## Beta-catenin co-immunoprecipitation versus IgG control in BCR-ABL1-transformed mouse pre-B leukemia cells

Mouse pre-B cells transformed with BCR-ABL1, a model of B-cell acute lymphoblastic leukemia, carried a non-targeting CRISPR control guide and so kept the Ikaros-family factors Ikzf1 and Ikzf3. Beta-catenin protein was stabilised by Cre-mediated deletion of Ctnnb1 exon 3, which removes the GSK3β and CK1α phosphorylation sites that normally mark it for degradation. In contrast to its usual role in driving MYC-dependent growth, beta-catenin accumulation is toxic to these B-lymphoid leukemia cells. Lysates were immunoprecipitated with an anti-beta-catenin antibody or an isotype-matched IgG, and co-purifying proteins were identified by spectral counting. Proteins enriched over the IgG control are candidate beta-catenin partners.

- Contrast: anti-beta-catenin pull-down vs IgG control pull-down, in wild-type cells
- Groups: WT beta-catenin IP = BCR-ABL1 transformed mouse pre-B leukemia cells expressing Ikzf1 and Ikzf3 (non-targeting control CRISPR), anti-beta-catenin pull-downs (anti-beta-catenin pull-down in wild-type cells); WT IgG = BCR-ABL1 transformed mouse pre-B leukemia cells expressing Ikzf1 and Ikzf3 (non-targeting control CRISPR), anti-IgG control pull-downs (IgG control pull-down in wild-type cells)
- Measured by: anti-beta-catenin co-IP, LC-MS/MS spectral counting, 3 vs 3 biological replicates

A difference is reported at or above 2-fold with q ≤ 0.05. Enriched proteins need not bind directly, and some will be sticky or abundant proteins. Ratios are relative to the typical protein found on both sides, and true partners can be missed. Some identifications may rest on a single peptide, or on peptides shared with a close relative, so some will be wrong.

Of 723 proteins compared, 30 were enriched.

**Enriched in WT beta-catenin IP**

| gene name | accession | factor |
| --- | --- | --- |
| Tmpo | Q61029 | 22x |
| Pyhin1 | Q8BV49 | 16x |

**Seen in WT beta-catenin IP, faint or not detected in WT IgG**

| gene name | accession | replicates detected |
| --- | --- | --- |
| Mndal | D0QMC3 | 3/3 |
| Ctnnb1 | Q02248 | 3/3 |
| Apc | Q61315 | 3/3 |
| Cux1 | P53564 | 3/3 |
| Rpa1 | Q8VEE4 | 3/3 |
| Axin1 | O35625 | 3/3 |
| Lef1 | P27782 | 3/3 |
| Trps1 | Q925H1 | 3/3 |
| Ikzf3 | O08900 | 3/3 |
| Vrk3 | Q8K3G5 | 3/3 |
| Runx1 | Q03347 | 3/3 |
| Arid5a | Q3U108 | 3/3 |
| P01631 | P01631 | 3/3 |
| Fus | P56959 | 3/3 |
| Hmbox1 | Q8BJA3 | 3/3 |
| Ikzf1 | Q03267 | 3/3 |
| Ifi204 | P0DOV2 | 3/3 |
| Gsk3b | Q9WV60 | 3/3 |
| Gatad2b | Q8VHR5 | 3/3 |
| Rpa2 | Q62193 | 3/3 |
| P01634 | P01634 | 3/3 |
| Ctnna1 | P26231 | 3/3 |
| Ssbp1 | Q9CYR0 | 3/3 |
| Ifi203 | O35368 | 3/3 |
| Chd4 | Q6PDQ2 | 3/3 |
| Cbfb | Q08024 | 3/3 |
| Vpreb1a/Vpreb1b | P13372 | 3/3 |
| Mta2 | Q9R190 | 3/3 |

Beta-catenin comes down together with its destruction-complex partners APC and Axin-1 and with the lymphoid TCF-family cofactor LEF1, as expected for this bait. The Ikaros-family factor Aiolos (Ikzf3) and Runx1 also co-purify, in line with beta-catenin engaging B-lymphoid transcription factors. Spectral counts without peptide filtering mean that some single-hit rows may be false matches.